## Proteome of West Nile virus-infected mouse cerebellar granule cell layer neurons (1 to 444 of 6229)

Neurons from the granule cell layer of the mouse cerebellum were infected with West Nile virus, a mosquito-borne flavivirus that can invade the central nervous system and cause encephalitis. Proteins were separated into fractions and identified by label-free shotgun mass spectrometry, with abundance estimated from spectral counts.

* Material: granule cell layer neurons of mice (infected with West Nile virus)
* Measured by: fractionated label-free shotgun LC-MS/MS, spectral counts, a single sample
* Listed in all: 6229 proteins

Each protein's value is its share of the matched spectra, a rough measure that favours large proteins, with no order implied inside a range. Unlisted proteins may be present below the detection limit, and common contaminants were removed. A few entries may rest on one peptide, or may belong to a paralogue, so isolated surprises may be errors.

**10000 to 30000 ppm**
* Actb/Actg1
* Tuba1a

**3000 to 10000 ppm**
* Atp5f1a
* Atp5f1b
* Ckb
* Dpysl2
* Dync1h1
* Eef1a1
* Eef2
* Gapdh
* H2bc3/H2bc4/H2bc7/…
* H3c2/H3-3a/H3-5
* H4c1
* Hnrnpa2b1
* Hnrnpu
* Hsp90ab1
* Hspd1
* Lmnb1
* Map1b
* Tubb2a
* Tubb2b
* Tubb5
* Uba1
* Vcp
* Vim

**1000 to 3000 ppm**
* Aco2
* Actg1
* Aldh1l1
* Aldoa
* Atp1a1
* Atp1a3
* Atp2a2
* Atp6v1a
* Atp6v1b2
* Calr
* Cct2
* Cct3
* Cct4
* Cct5
* Cct6a
* Cct7
* Cfl1
* Cltc
* Crmp1
* Dbn1
* Dctn1
* Dcx
* Ddah2
* Ddx39b
* Ddx5
* Dhx9
* Dpysl3
* Dpysl5
* Eno1
* Eprs1
* Fabp5
* Fabp7
* Fasn
* Fscn1
* Gap43
* Gdi1
* Gdi2
* Gfap
* Gnb1
* Gnb2
* H1-2
* H3-3a/H3-5
* H3c1
* Hist1h2af/H2ac12/H2ac15/…
* Hist2h2aa1/H2ac20
* Hmgb1
* Hnrnpa0
* Hnrnpa1
* Hnrnpa3
* Hnrnpab
* Hnrnpd
* Hnrnph1
* Hnrnpk
* Hnrnpl
* Hnrnpm
* Hnrnpul2
* Hsp90aa1
* Hsp90b1
* Hspa4
* Hspa8
* Idh1
* Kif5c
* Macf1
* Map2
* Matr3
* Mdh2
* Myh10
* Myh9
* Nasp
* Ncam1
* Ncl
* Nono
* Npm1
* Oxct1
* P4hb
* Pdia3
* Pkm
* Plec
* Ppia
* Prpf8
* Rps23
* Sfpq
* Sptan1
* Sptbn1
* Stxbp1
* Tardbp
* Tcp1
* Tkt
* Top2b
* Tpi1
* Tpr
* Tubb3
* Tubb4b
* Uba52/Rps27a/Ubb/…
* Uchl1
* Uqcrc1
* Vdac1
* Ywhae
* Ywhag
* Ywhaz

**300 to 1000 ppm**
* Aars1
* Abat
* Acat1
* Acat2
* Acin1
* Acly
* Actn4
* Actr3
* Add1
* Adh5
* Akap9
* Aldh18a1
* Aldoc
* Ank2
* Anp32a
* Anxa6
* Ap2a1
* Ap2a2
* Ap2b1
* Ap3d1
* Arf1/Arf3
* Atic
* Atp1a2
* Atp2b2
* Atp5f1c
* Atp5f1d
* Atp5pd
* Atp5po
* Atp6v0a1
* Atp6v1e1
* Atrx
* Basp1
* Baz1b
* Bdh1
* Blmh
* Cadps2
* Camk2b
* Camk2d
* Cand1
* Canx
* Cap1
* Cask
* Cat
* Cbx3
* Ccar2
* Cct8
* Cdc5l
* Celf2
* Cep170
* Chd4
* Cirbp
* Ckap4
* Ckap5
* Clasp2
* Cndp2
* Cntn1
* Copa
* Copg1
* Coro1c
* Cs
* Csde1
* Ctnna2
* Ctsb
* Dars1
* Dclk1
* Dctn2
* Ddah1
* Ddb1
* Ddx1
* Ddx17
* Dhx15
* Dip2b
* Dld
* Dmxl2
* Dnm1
* Dnm1l
* Dpp6
* Dpysl4
* Dst
* Dstn
* Dync1i2
* Eef1g
* Eftud2
* Eif3a
* Eif3b
* Eif4a1
* Eif4a3
* Eif4g1
* Eif4h
* Eif5a
* Epb41l1
* Erc1
* Esd
* Etfa
* Ezr
* Fat2
* Fh
* Fkbp4
* Flna
* Flnc
* Fubp1
* Fus
* Ganab
* Gart
* Glg1
* Glud1
* Glyr1
* Gmps
* Gnao1
* Got2
* Gpi
* Gprin1
* H1-1
* H1-3
* H1-4
* H1-5
* H2az2/H2az1
* Hadha
* Hadhb
* Hcfc1
* Hk1
* Hmgb2
* Hmgcs1
* Hmgn2
* Hnrnpc
* Hnrnpdl
* Hnrnpf
* Hnrnph2
* Hnrnpll
* Hp1bp3
* Hsd17b4
* Hsph1
* Huwe1
* Hyou1
* Idh2
* Idh3a
* Ilf2
* Ilf3
* Ipo5
* Khsrp
* Kif5b
* Kpnb1
* Ktn1
* Lars1
* Ldha
* Lmnb2
* Lonp1
* Lrp1
* Lrpprc
* Macroh2a1
* Macroh2a2
* Map1a
* Map4
* Mapt
* Marcks
* Mcm2
* Mdh1
* Metap2
* Msn
* Mthfd1
* Mybbp1a
* Myef2
* Myo18a
* Myo5a
* Nap1l1
* Nap1l4
* Nbea
* Ndufs1
* Ndufs2
* Ndufv1
* Nes
* Nop58
* Npepps
* Nsf
* Ntm
* Ogdh
* Opa1
* Pa2g4
* Pabpc1
* Pafah1b1
* Pc
* Pcbp1
* Pcbp2
* Pdha1
* Pdhb
* Pdia4
* Pdia6
* Pfas
* Pfn1
* Pgam1
* Pgk1
* Phgdh
* Plcb1
* Polr2a
* Ppib
* Ppp1ca
* Ppp2ca
* Ppp2r1a
* Ppp3ca
* Prdx1
* Prdx2
* Prkar2b
* Prkcb
* Prpf19
* Psip1
* Psma1
* Psma6
* Psmb2
* Psmc1
* Psmc2
* Psmc3
* Psmc4
* Psmc5
* Psmc6
* Psmd1
* Psmd12
* Psmd14
* Psmd2
* Pspc1
* Ptbp2
* Pygb
* Rab14
* Rab1a
* Rab7a
* Rala
* Ranbp2
* Rars1
* Rbm14
* Rbm25
* Rbm3
* Rbmx/Rbmxl1
* Rdx
* Rnf213
* Rpl3
* Rpl4
* Rpl5
* Rpl9
* Rpn1
* Rps14
* Rps27a
* Rps3
* Rps3a
* Rps4x
* Rps7
* Rps8
* Rpsa
* Rrbp1
* Rtcb
* Rtn4
* Rufy3
* Ruvbl1
* Ruvbl2
* Safb
* Sars1
* Sec31a
* Septin7
* Sf3a1
* Sf3b1
* Sf3b3
* Sh3gl2
* Slc1a3
* Slc25a4
* Slc25a5
* Smarca5
* Smarcc2
* Smc1a
* Smc3
* Smchd1
* Snd1
* Snrnp200
* Son
* Srcin1
* Srgap2
* Srrt
* Srsf1
* Srsf3
* Ssb
* Stat1
* Stip1
* Stmn1
* Stx1b
* Supt16h
* Syn1
* Syncrip
* Syne1
* Syne2
* Taldo1
* Tln1
* Tmpo
* Tomm70
* Top1
* Tp53bp1
* Tpm3
* Tpt1
* Trim28
* Trio
* Tubb4a
* Tufm
* U2af2
* U2surp
* Uba2
* Ube2v1
* Ubr4
* Uggt1
* Uqcrc2
* Usp5
* Usp7
* Usp9x
* Vars1
* Vdac2
* Vps35
* Wdr1
* Xpo1
* Yars1
* Ybx1/Ybx2/Ybx3
* Ywhab
* Ywhah
* Ywhaq
* Znf638

The most abundant proteins are cytoskeletal (actin, tubulins, dynein heavy chain) alongside glycolytic enzymes, chaperones and hnRNPs. Neuronal markers such as Tubb3, MAP2, NCAM1 and the CRMP proteins rank highly. The interferon-inducible PARP14 is detected at low level.